**PE P-32:0**

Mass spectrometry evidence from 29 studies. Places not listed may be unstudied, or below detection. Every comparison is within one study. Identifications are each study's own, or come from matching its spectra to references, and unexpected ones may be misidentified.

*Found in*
blood plasma (Homo sapiens)  5 studies
retina (Mus musculus)  3 studies
sciatic nerve (Mus musculus)  3 studies
Huh-7 Lok cells (Homo sapiens)  2 studies
kidney (Mus musculus)  2 studies
blood plasma (Mus musculus)  2 studies
Huh7 cells (Homo sapiens)  1 study
blood serum (Homo sapiens)  1 study
subcutaneous adipose tissue (Homo sapiens)  1 study
GSC 8-11 cells (Homo sapiens)  1 study
pancreatic cyst fluid (Homo sapiens)  1 study
skeletal muscle (Homo sapiens)  1 study
muscle (Homo sapiens)  1 study
prostate (Homo sapiens)  1 study
22Rv1 cells (Homo sapiens)  1 study
umbilical cord blood plasma (Homo sapiens)  1 study
cord blood plasma (Homo sapiens)  1 study
frontal cortex (Homo sapiens)  1 study
dorsal root ganglion (Mus musculus)  1 study
skeletal muscle (Mus musculus)  1 study
blood serum (Mus musculus)  1 study
entorhinal cortex (Mus musculus)  1 study
primary visual cortex (Mus musculus)  1 study
cortical neurons (Mus musculus)  1 study
cerebral cortex (Mus musculus)  1 study
feces (Mus musculus)  1 study
blood plasma (Rattus norvegicus)  1 study
supraspinatus muscle (Rattus norvegicus)  1 study
distal colon (Rattus norvegicus)  1 study
colon (Rattus norvegicus)  1 study
intestinal neoplasm (Rattus norvegicus)  1 study

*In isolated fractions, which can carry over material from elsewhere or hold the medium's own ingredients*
frontal cortex, extracellular vesicles (Homo sapiens)  1 study
gastrocnemius muscle, mitochondria (Rattus norvegicus)  1 study

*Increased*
tumor vs no tumor, without fish oil [distal colon of rats]: 4.2× (n=3)
Altered Schaedler Flora colonization vs germ-free [feces of adult C57BL/6 mice]: 10× (n=7)
specific-pathogen-free microbiota vs germ-free [feces of adult C57BL/6 mice]: 2.6× (n=6)

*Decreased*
high-fat diet vs chow diet, both with plain water [serum of adult male C57BL/6 mice]: 1.7× (n=11)
TM6SF2 overexpression vs empty vector [human Huh-7 Lok hepatoma cells, grown in delipidated serum medium]: 2.1× (n=3)
db/db diabetic vs db/m control [sciatic nerve of mice]: 2.1× (n=5)